Gasterosteus aculeatus G3NGT0, Apolipoprotein A-II

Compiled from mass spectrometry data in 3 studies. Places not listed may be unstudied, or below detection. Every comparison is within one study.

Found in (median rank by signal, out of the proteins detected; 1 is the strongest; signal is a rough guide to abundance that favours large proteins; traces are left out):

- body cavity fluid (Gasterosteus aculeatus with Schistocephalus solidus); rank 2 of 180 (1 study)
- body cavity fluid; rank 2 of 150 (1 study)
- gill; rank 28 of 1200 (1 study)
- liver; rank 33 of 710 (1 study)